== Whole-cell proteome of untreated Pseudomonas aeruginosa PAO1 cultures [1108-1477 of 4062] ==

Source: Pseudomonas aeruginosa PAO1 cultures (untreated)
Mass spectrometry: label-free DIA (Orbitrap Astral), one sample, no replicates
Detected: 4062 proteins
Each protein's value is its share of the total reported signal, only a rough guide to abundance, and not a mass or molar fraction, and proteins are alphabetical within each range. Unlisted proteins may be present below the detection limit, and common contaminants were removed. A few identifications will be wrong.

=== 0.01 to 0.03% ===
Methyl-accepting chemotaxis protein Aer (aer) [Q9I3F6]
Alginate biosynthesis transcriptional regulatory protein AlgB (algB) [P23747]
Transcriptional regulatory protein AlgQ (algQ) [P15275]
RNA polymerase sigma-H factor (algU) [Q06198]
AlgW (algW) [A5JJ04]
histidine kinase (amgS) [Q9HTZ0]
Transcription factor AmrZ (amrZ) [G3XCY4]
Bis(5'-nucleosyl)-tetraphosphatase, symmetrical (apaH) [Q9I5U7]
Arginine/ornithine antiporter (arcD) [P18275]
Chorismate synthase (aroC) [Q9I344]
Oxygen-dependent choline dehydrogenase (betA) [Q9HTJ2]
Probable coniferyl aldehyde dehydrogenase (calB) [Q9I6C8]
Cytochrome c-type biogenesis protein CcmE (ccmE) [Q9I3N3]
Cytidylate kinase (cmk) [Q9HZ70]
Coenzyme A biosynthesis bifunctional protein CoaBC (coaC) [Q9HTN4]
Corrinoid adenosyltransferase (cobO) [Q9I472]
Cytosine deaminase (codA) [Q9I680]
Cytochrome c oxidase subunit 2 (coxB) [Q9I727]
Iron-sulfur cluster assembly protein CyaY (cyaY) [Q9HTS5]
Cytochrome c-type biogenesis protein CycH (cycH) [Q9I3M9]
Sulfate/thiosulfate import ATP-binding protein CysA (cysA) [Q9I6L0]
3'(2'),5'-bisphosphate nucleotidase CysQ (cysQ) [Q9HU14]
Dual-action ribosomal maturation protein DarP (darP) [Q9HVU8]
C4-dicarboxylate transport transcriptional regulatory protein DctD (dctD) [Q9HU19]
D-alanine--D-alanine ligase A (ddlA) [Q9HWI0]
D-alanine--D-alanine ligase B (ddlB) [Q9LCT6]
Peptide deformylase (def) [Q9I7A8]
GTPase Der (der) [Q9HXJ8]
Probable deoxyguanosinetriphosphate triphosphohydrolase (dgt) [Q9I4L1]
Chromosomal replication initiator protein DnaA (dnaA) [Q9I7C5]
DNA polymerase III subunit alpha (dnaE) [Q9HXZ1]
DNA polymerase III subunit gamma/tau (dnaX) [Q9I3I1]
Thiol:disulfide interchange protein DsbD 1 (dsbD1) [Q9HUW5]
Thiol:disulfide interchange protein DsbE (dsbE) [Q9I3N1]
Deoxyuridine 5'-triphosphate nucleotidohydrolase (dut) [Q9HTN3]
Probable GTP-binding protein EngB (engB) [Q9HT81]
histidine kinase (ercS) [Q9I2B7]
Enoyl-[acyl-carrier-protein] reductase [NADH] FabI (fabI) [Q9ZFE4]
3-hydroxyacyl-[acyl-carrier-protein] dehydratase FabZ (fabZ) [Q9HXY7]
2Fe-2S ferredoxin (fdx) [Q51383]
Signal recognition particle protein (ffh) [Q9HXP8]
Scaffold protein FimL (fimL) [Q9I2S3]
FimX (fimX) [Q9HUK6]
RNA polymerase sigma factor FliA (fliA) [P29248]
Methionyl-tRNA formyltransferase (fmt) [O85732]
Dihydropteroate synthase (folP) [Q9HV49]
Dihydroneopterin triphosphate 2'-epimerase (folX) [Q9HYG7]
Cell division protein FtsX (ftsX) [Q9I6B9]
Signal recognition particle receptor FtsY (ftsY) [Q9I6C1]
Glycolate oxidase subunit GlcD (glcD) [Q9HTK3]
Glucokinase (glk) [Q9HZ46]
Hydroxyacylglutathione hydrolase (gloB) [Q9I2T1]
GDP-mannose 4,6-dehydratase (gmd) [Q51366]
Glycerol-3-phosphate dehydrogenase [NAD(P)+] (gpsA) [Q9I3A8]
Glutaredoxin (grx) [Q9HU55]
Glutamate--cysteine ligase (gshA) [Q9HTY6]
High frequency lysogenization protein HflD homolog (hflD) [Q9I0L1]
Histidinol-phosphate aminotransferase 1 (hisC1) [Q9HVX0]
Imidazole glycerol phosphate synthase subunit HisH 1 (hisH1) [Q9HU42]
33 kDa chaperonin (hslO) [Q9HTZ6]
Inhibitor of cysteine peptidase (icp) [Q9I5G0]
Integration host factor subunit beta (ihfB) [Q51473]
L-threonine dehydratase (ilvA1) [Q9I6G0]
Proteinase inhibitor (inh) [Q03026]
IscR (iscR) [Q9HXI7]
4-hydroxy-3-methylbut-2-enyl diphosphate reductase (ispH) [Q9HVM7]
Kynureninase (kynU) [Q9I235]
3-isopropylmalate dehydratase large subunit (leuC) [Q9HZA3]
DNA ligase (ligA) [Q9I3I4]
3-hydroxy-3-isohexenylglutaryl-CoA/hydroxy-methylglutaryl-CoA lyase (liuE) [Q9I2A0]
1-acyl-sn-glycerol-3-phosphate acyltransferase (lptA) [Q9I7C1]
Lipopolysaccharide export system protein LptC (lptC) [Q9HVV8]
Acyl-[acyl-carrier-protein]--UDP-N-acetylglucosamine O-acyltransferase (lpxA) [Q9X6P4]
UDP-3-O-acylglucosamine N-acyltransferase (lpxD) [Q9HXY6]
Lipopolysaccharide biosynthetic protein LpxO2 (lpxO2) [Q9I522]
Leucine-responsive regulatory protein (lrp) [Q9HTP6]
Homoserine O-succinyltransferase (metXS) [P57714]
Probable Resistance-Nodulation-Cell Division (RND) efflux transporter (mexI) [Q9HWH4]
Magnesium transporter MgtE (mgtE) [Q9I544]
Alpha-1,6-rhamnosyltransferase MigA (migA) [Q9I5M1]
tRNA 5-methylaminomethyl-2-thiouridine biosynthesis bifunctional protein MnmC (mnmC) [Q9HYF0]
UDP-N-acetylmuramate--L-alanyl-gamma-D-glutamyl-meso-2,6-diaminoheptandioate ligase (mpl) [Q9HX07]
Probable malate:quinone oxidoreductase 1 (mqo1) [Q9HYF4]
Penicillin-binding protein 1A (mrcA) [Q07806]
ATP-dependent lipid A-core flippase (msbA) [Q9HUG8]
Peptide methionine sulfoxide reductase MsrB (msrB) [Q9I016]
Methylthioribose-1-phosphate isomerase (mtnA) [Q9HZ65]
Enolase-phosphatase E1 (mtnC) [Q9I340]
Nicotinate-nucleotide pyrophosphorylase [carboxylating] (nadC) [P30819]
Two-component response regulator NarL (narL) [Q9HXD3]
Nbe02g23980.1
Nbe03g20390.1
Nbe11g22430.1
HTH-type transcriptional regulator NfxB (nfxB) [P32265]
Nitronate monooxygenase (nmoA) [Q9HWH9]
Bifunctional NAD(P)H-hydrate repair enzyme (nnrD) [Q9HUL5]
Transcriptional repressor NrdR (nrdR) [Q9HWX1]
NADH-quinone oxidoreductase subunit H (nuoH) [Q9I0J5]
NADH-quinone oxidoreductase subunit L (nuoL) [Q9I0J1]
Transcription antitermination protein NusB (nusB) [Q9HWX6]
Glucans biosynthesis glucosyltransferase H (opgH) [Q9HUA6]
Probable outer membrane protein (opmD) [Q9HWH3]
Water stress and hypersensitive response domain-containing protein (PA0127) [Q9I705]
Adenine deaminase (PA0148) [Q9I6Y4]
Probable gamma-glutamyltranspeptidase (PA0164) [Q9I6W8]
Probable transcriptional regulator (PA0167) [Q9I6W5]
SiaC family regulatory phosphoprotein domain-containing protein (PA0170) [Q9I6W2]
ATP-binding protein (PA0171) [Q9I6W1]
Chemotaxis protein CheA (PA0178) [Q9I6V4]
CBS domain-containing protein (PA0250) [Q9I6N9]
Probable periplasmic polyamine binding protein (PA0295) [Q9I6J6]
DUF2059 domain-containing protein (PA0309) [Q9I6I2]
Uncharacterized protein (PA0354) [Q9I6D9]
Ribosomal RNA small subunit methyltransferase D (PA0370) [Q9I6C4]
Pyridoxal phosphate homeostasis protein (PA0394) [P24562]
Phospholipid/glycerol acyltransferase domain-containing protein (PA0461) [Q9I657]
3-methylmercaptopropionyl-CoA dehydrogenase (PA0507) [Q9I611]
3-methylmercaptopropionyl-CoA dehydrogenase (PA0508) [Q9I610]
Xylose isomerase-like TIM barrel domain-containing protein (PA0550) [Q9I5Y6]
Carboxymuconolactone decarboxylase-like domain-containing protein (PA0565) [Q9I5X1]
OsmC family protein (PA0653) [G3XDA4]
Tripartite tricarboxylate transporter substrate binding protein (PA0754) [Q9I5H5]
DUF4845 domain-containing protein (PA0769) [Q9I5G6]
Probable oxidoreductase (PA0804) [Q9I5D4]
Thioredoxin peroxidase (PA0848) [Q9I593]
DUF2066 domain-containing protein (PA0946) [Q9I512]
NAD(P)H dehydrogenase (quinone) (PA0949) [Q9I509]
Probable cold-shock protein (PA0961) [Q9I4Z8]
Putative beta-barrel assembly-enhancing protease (PA1005) [Q9I4W8]
Glucose/Sorbosone dehydrogenase domain-containing protein (PA1112) [Q9I4M3]
Probable dihydrodipicolinate synthetase (PA1254) [Q9I490]
Glutamine amidotransferase type-2 domain-containing protein (PA1307) [Q9I437]
DUF2937 family protein (PA1308) [Q9I436]
PhnB-like domain-containing protein (PA1358) [Q9I3Y6]
Probable siderophore receptor (PA1365) [Q9I3X9]
Uncharacterized protein (PA1408) [Q9I3T6]
Probable periplasmic spermidine/putrescine-binding protein (PA1410) [Q9I3T4]
Probable cation-transporting P-type ATPase (PA1429) [Q9I3R5]
Probable transcriptional regulator (PA1484) [Q9I3M8]
Probable transcriptional regulator (PA1520) [Q9I3J3]
Probable lipase (PA1615) [Q9I3A7]
Probable AMP-binding enzyme (PA1617) [Q9I3A5]
Probable acyl-CoA dehydrogenase (PA1631) [Q9I391]
Lipoprotein (PA1641) [Q9I384]
Sulfatase N-terminal domain-containing protein (PA1689) [Q9I338]
Peptidase (PA1733) [Q9I304]
N-acetyltransferase domain-containing protein (PA1749) [Q9I2Y8]
Putative phosphoenolpyruvate synthase regulatory protein (PA1769) [Q9I2X0]
Probable binding protein component of ABC transporter (PA1810) [Q9I2T4]
Probable enoyl-CoA hydratase/isomerase (PA1821) [Q9I2S4]
Probable protease (PA1832) [Q9I2R3]
Class I SAM-dependent methyltransferase (PA1860) [Q9I2N5]
Phosphotransferase system, HPr-related protein (PA1870) [Q9I2M6]
Secreted protein (PA1887) [Q9I2L0]
ATP-grasp domain-containing protein (PA1944) [Q9I2G0]
Cysteine protease (PA2044) [Q9I271]
Probable carbamoyl transferase (PA2069) [Q9I246]
Carboxyltransferase domain-containing protein (PA2111) [Q9I204]
DUF2383 domain-containing protein (PA2169) [Q9I1U6]
Enoyl reductase (ER) domain-containing protein (PA2197) [Q9I1S0]
ABC transporter substrate-binding protein (PA2328) [Q9I1F0]
Type VI secretion system tube protein Hcp (PA2367) [Q9I1B2]
Probable aldehyde dehydrogenase (PA2378) [Q9I1A1]
Filamentous haemagglutinin FhaB/tRNA nuclease CdiA-like TPS domain-containing protein (PA2462) [Q9I120]
Probable transcriptional regulator (PA2551) [Q9I0T3]
Probable AMP-binding enzyme (PA2557) [Q9I0S7]
RcnB family protein (PA2562) [Q9I0S3]
Probable two-component response regulator (PA2572) [Q9I0R4]
Lipoprotein (PA2581) [Q9I0Q5]
Sulfurtransferase complex subunit TusB (PA2607) [Q9I0N1]
Glycosyl transferase family 3 N-terminal domain-containing protein (PA2609) [Q9I0M9]
Replication-associated recombination protein A (PA2613) [Q9I0M5]
JmjC domain-containing protein (PA2630) [Q9I0K8]
PhnB-like domain-containing protein (PA2721) [Q9I0C1]
Probable chaperone (PA2725) [Q9I0B7]
HTH merR-type domain-containing protein (PA2737) [Q9I0A5]
STAS domain-containing protein (PA2797) [Q9I046]
Probable two-component response regulator (PA2798) [Q9I045]
Probable ATP-binding component of ABC transporter (PA2812) [Q9I031]
Glutathione S-transferase GstB (PA2813) [Q9I030]
DoxX family protein (PA2864) [Q9HZY2]
Acyl-CoA thioesterase II (PA2871) [Q9HZX5]
Probable outer membrane protein (PA2900) [Q9HZU7]
DUF4398 domain-containing protein (PA2901) [Q9HZU6]
Probable short-chain dehydrogenase (PA2918) [Q9HZS9]
7-methyl-GTP pyrophosphatase (PA2972) [Q9HZN2]
Probable peptidase (PA2973) [Q9HZN1]
Probable soluble lytic transglycosylase (PA3020) [Q9HZI6]
MoxR family ATPase (PA3070) [Q9HZD8]
SSD domain-containing protein (PA3079) [Q9HZC9]
Photosynthesis system II assembly factor Ycf48/Hcf136-like domain-containing protein (PA3080) [Q9HZC8]
DUF1329 domain-containing protein (PA3081) [Q9HZC7]
RidA family protein (PA3123) [Q9HZA1]
Bleomycin resistance protein (PA3127) [Q9HZ97]
Probable short-chain dehydrogenase (PA3173) [Q9HZ61]
Mce/MlaD domain-containing protein (PA3213) [Q9HZ27]
Probable transcriptional regulator (PA3225) [Q9HZ15]
Phosphoserine phosphatase (PA3255) [Q9HYY5]
Cytochrome P450 (PA3331) [Q9HYR4]
Probable transcriptional regulator (PA3341) [Q9HYQ4]
Probable enoyl CoA-hydratase/isomerase (PA3426) [Q9HYH9]
Probable short-chain dehydrogenase (PA3427) [Q9HYH8]
UPF0502 protein PA3453 (PA3453) [Q9HYF3]
Major facilitator superfamily (MFS) profile domain-containing protein (PA3465) [Q9HYE1]
Probable ATP-dependent RNA helicase (PA3466) [Q9HYE0]
Probable short-chain dehydrogenase (PA3507) [Q9HYA2]
ABM domain-containing protein (PA3566) [Q9HY51]
Zinc-type alcohol dehydrogenase-like protein (PA3567) [Q9HY50]
Glutamate synthase domain-containing protein (PA3602) [Q9HY24]
ArsC family reductase (PA3664) [Q9HXX5]
Lipoprotein (PA3674) [Q9HXW6]
WG repeat-containing protein (PA3716) [Q9HXS5]
YaeQ family protein (PA3726) [Q9HXR6]
AAA family ATPase (PA3728) [Q9HXR4]
DUF2170 family protein (PA3732) [Q9HXR0]
CoA transferase (PA3733) [Q9HXQ9]
NGG1p interacting factor NIF3 (PA3762) [Q9HXN3]
Probable metallo-oxidoreductase (PA3768) [Q9HXM7]
DUF937 domain-containing protein (PA3796) [Q9HXK1]
Probable aminotransferase (PA3798) [Q9HXJ9]
Uncharacterized protein PA3808 (PA3808) [Q51384]
Lipopolysaccharide export system permease protein LptF (PA3828) [Q9HXH4]
Probable ATP-binding component of ABC transporter (PA3838) [Q9HXG6]
Probable 2-hydroxyacid dehydrogenase (PA3896) [Q9HXB7]
PIN domain-containing protein (PA3919) [Q9HX94]
Probable acyl-CoA thiolase (PA3925) [G3XD40]
Probable acyl-CoA dehydrogenase (PA3972) [Q9HX44]
Magnesium and cobalt efflux protein CorC (PA3983) [Q9HX36]
Putative 3-methyladenine DNA glycosylase (PA4010) [Q9HX17]
FecR protein domain-containing protein (PA4035) [Q9HWZ2]
Lipoprotein (PA4058) [Q9HWX0]
DUF934 domain-containing protein (PA4129) [Q9HWQ2]
HTH gntR-type domain-containing protein (PA4132) [Q9HWP9]
Amidase domain-containing protein (PA4163) [Q9HWL8]
FMN-binding negative transcriptional regulator (PA4182) [Q9HWJ9]
Probable AMP-binding enzyme (PA4198) [Q9HWI3]
Probable chemotaxis transducer (PA4290) [Q9HWB0]
Lipid/polyisoprenoid-binding YceI-like domain-containing protein (PA4340) [Q9HW61]
Metallo-beta-lactamase domain-containing protein (PA4348) [Q9HW53]
Uncharacterized protein (PA4364) [Q9HW37]
LemA family protein (PA4369) [Q9HW33]
Probable glutathione S-transferase (PA4401) [Q9HW05]
Intermembrane phospholipid transport system permease protein MlaE (PA4455) [Q9HVW2]
3-deoxy-D-manno-octulosonate 8-phosphate phosphatase KdsC (PA4458) [Q9HVV9]
CN hydrolase domain-containing protein (PA4475) [Q9HVU6]
DUF2138 domain-containing protein (PA4491) [Q9HVT0]
Probable metallopeptidase (PA4498) [Q9HVS3]
Probable permease of ABC transporter (PA4503) [Q9HVR8]
ABC-type dipeptide transporter (PA4505) [Q9HVR6]
endopeptidase La (PA4576) [Q9HVK8]
Uncharacterized protein (PA4577) [Q9HVK7]
Probable c-type cytochrome (PA4619) [Q9HVH2]
Probable chemotaxis transducer (PA4633) [Q9HVF8]
Probable purine/pyrimidine phosphoribosyl transferase (PA4645) [Q9HVE7]
TIGR01777 family protein (PA4656) [Q9HVD6]
TPR repeat-containing protein PA4667 (PA4667) [P42810]
Ferric aerobactin receptor (PA4675) [Q9HVC0]
Chromosome partitioning protein (PA4685) [Q9HVB0]
Mce/MlaD domain-containing protein (PA4689) [Q9HVA6]
Probable aminotransferase (PA4715) [Q9HV83]
Probable acyl-CoA thiolase (PA4785) [Q9HV23]
Probable short-chain dehydrogenase (PA4786) [Q9HV22]
Probable transcriptional regulator (PA4787) [Q9HV21]
Probable transcriptional regulator (PA4831) [Q9HUX9]
Zinc finger/thioredoxin putative domain-containing protein (PA4851) [Q9HUW2]
Oxaloacetate decarboxylase (PA4872) [Q9HUU1]
Phosphate starvation-inducible protein (PA4874) [Q9HUT9]
Probable chemotaxis transducer (PA4915) [Q9HUP8]
Histidine kinase (PA4961) [Q9HUK4]
Phytase-like domain-containing protein (PA4966) [Q9HUJ9]
Spore protein YkvP/CgeB glycosyl transferase-like domain-containing protein (PA5001) [Q9HUG4]
Probable glycosyl transferase (PA5004) [Q9HUG1]
AAA domain-containing protein (PA5028) [Q9HUE1]
SPOR domain-containing protein (PA5052) [Q9HUC7]
Poly(3-hydroxyalkanoate) granule-associated protein PhaI (PA5061) [Q9HUC2]
Quaternary amine transport ATP-binding protein (PA5094) [Q9HU89]
Outer membrane protein assembly factor BamE domain-containing protein (PA5108) [Q9HU75]
DUF3999 domain-containing protein (PA5113) [Q9HU71]
Probable transcriptional regulator (PA5116) [Q9HU68]
Arginine ABC transporter permease protein ArtM (PA5155) [Q9HU29]
S1 motif domain-containing protein (PA5201) [Q9HTY8]
Thioesterase domain-containing protein (PA5202) [Q9HTY7]
CYTH domain-containing protein (PA5209) [Q9HTY1]
Probable secretion pathway ATPase (PA5210) [Q9HTY0]
Probable transcriptional regulator (PA5301) [Q9HTQ3]
(S)-ureidoglycine aminohydrolase cupin domain-containing protein (PA5314) [Q9HTP0]
Probable binding protein component of ABC dipeptide transporter (PA5317) [Q9HTN7]
DUF4124 domain-containing protein (PA5330) [Q9HTM5]
HDOD domain-containing protein (PA5346) [Q9HTL2]
Probable two-component response regulator (PA5364) [Q9HTJ6]
HotDog ACOT-type domain-containing protein (PA5371) [Q9HTJ3]
Probable ATP-binding component of ABC transporter (PA5376) [Q9HTI8]
HdeD family acid-resistance protein (PA5409) [Q9HTF5]
Uncharacterized protein (PA5412) [Q9HTF2]
Putative glucose-6-phosphate 1-epimerase (PA5422) [Q9HTE2]
Probable transcriptional regulator (PA5438) [Q9HTC8]
Acetyltransferase PA5475 (PA5475) [Q9HT95]
Uncharacterized protein PA5481 (PA5481) [Q9HT89]
Probable TonB-dependent receptor (PA5505) [Q9HT68]
Probable glutamine synthetase (PA5508) [Q9HT65]
Tim44-like domain-containing protein (PA5528) [Q9HT45]
Transcriptional regulator PcaR (pcaR) [Q9I6X7]
Pyochelin synthase PchD (pchD) [Q9HWG3]
Type III secretion protein PcrV (pcrV) [G3XD49]
Methyl-accepting chemotaxis protein PctC (pctC) [Q9HW93]
4-hydroxythreonine-4-phosphate dehydrogenase (pdxA) [Q9I5U4]
6-phosphogluconolactonase (pgl) [Q9X2N2]
Cyclohexadienyl dehydratase (pheC) [Q01269]
Phosphate-specific transport system accessory protein PhoU homolog (phoU) [Q51547]
Hemin degrading factor (phuS) [O68880]
Probable pyridoxamine 5'-phosphate oxidase (phzG1) [G3XCV4]
Type IV pilus assembly ATPase PilB (pilB) [P22608]
Protein PilI (pilI) [P43502]
Type IV pilus ATPase PilU (pilU) [G3XCX3]
Periplasmic gluconolactonase, PpgL (ppgL) [Q9HWH7]
Exopolyphosphatase (ppx) [Q9ZN70]
2-heptyl-4(1H)-quinolone synthase subunit PqsB (pqsB) [Q9I4X2]
Ribosomal protein L11 methyltransferase (prmA) [Q9HUW3]
Ribosomal protein uL3 glutamine methyltransferase (prmB) [Q9I347]
Phosphatidylserine decarboxylase proenzyme (psd) [Q9HUK8]
PslF (pslF) [Q9I1N3]
N5-carboxyaminoimidazole ribonucleotide mutase (purE) [P72157]
Dihydroorotase-like protein (pyrC') [Q51551]
Orotidine 5'-phosphate decarboxylase (pyrF) [Q59654]
Ribosome-binding factor A (rbfA) [Q9HV56]
Ribose transport protein RbsA (rbsA) [Q9I2F7]
Membrane protein component of ABC ribose transporter (rbsC) [Q9I2F6]
RecBCD enzyme subunit RecC (recC) [Q9HWB5]
Thiosulfate sulfurtransferase (rhdA) [Q9HUK9]
ATP-dependent RNA helicase RhlB (rhlB) [Q9HXE5]
HTH-type quorum-sensing regulator RhlR (rhlR) [P54292]
Probable alpha-L-glutamate ligase (rimK) [Q9HTZ2]
Ribosomal RNA large subunit methyltransferase M (rlmM) [Q9I3F4]
Ribosomal large subunit pseudouridine synthase C (rluC) [Q9HZM9]
Ribosomal large subunit pseudouridine synthase D (rluD) [P33640]
Ribulose-phosphate 3-epimerase (rpe) [Q9I5T1]
Large ribosomal subunit protein bL27 (rpmA) [Q9HVL7]
Large ribosomal subunit protein bL31B (rpmE2) [Q9HY25]
L-serine dehydratase (sdaA) [Q9I139]
L-seryl-tRNA(Sec) selenium transferase (selA) [Q9HV01]
tRNA 2-selenouridine synthase (selU) [Q9I382]
Soluble lytic transglycosylase B (sltB1) [Q9HX24]
Superoxide dismutase [Mn] (sodA) [P53652]
Sarcosine oxidase alpha subunit (soxA) [Q9HTE6]
Sarcosine oxidase gamma subunit (soxG) [Q9HTE5]
gamma-glutamyl-gamma-aminobutyrate hydrolase (spuA) [Q9I6J4]
Stress response kinase A (srkA) [Q9I632]
Acyl-CoA thioesterase 2 (tesB) [Q9HX74]
Queuine tRNA-ribosyltransferase (tgt) [Q9HXH9]
Glycine oxidase (thiO) [P33642]
Phosphoserine phosphatase ThrH (thrH) [Q9I2Y2]
Thymidylate synthase (thyA) [Q9I6F1]
Thymidylate kinase (tmk) [Q9HZN8]
Tol-Pal system protein TolA (tolA) [P50600]
Thiopurine S-methyltransferase (tpm) [Q9I011]
tRNA (guanine-N(7)-)-methyltransferase (trmB) [Q9I6B3]
Tryptophan synthase alpha chain (trpA) [P07344]
Tryptophan synthase beta chain (trpB) [P07345]
Anthranilate synthase component 1 (trpE) [P20580]
Type VI secretion system component TssA1 (tssA1) [Q9I750]
Type VI secretion system baseplate component TssK1 (tssK1) [Q9I753]
3-octaprenyl-4-hydroxybenzoate carboxy-lyase (ubiD) [Q9HTV3]
Ubiquinone biosynthesis O-methyltransferase (ubiG) [Q9HZ63]
Ubiquinone biosynthesis accessory factor UbiJ (ubiJ) [Q9HUB9]
Probable chemotaxis transducer (wspA) [Q9HXT3]
Secretin XcpQ (xcpQ) [P35818]
Type II secretion system core protein G (xcpT) [Q00514]
Xanthine phosphoribosyltransferase (xpt) [Q9HTQ6]
Exodeoxyribonuclease 7 large subunit (xseA) [Q9HXL8]
Cell division protein ZapA (zapA) [Q9HTW3]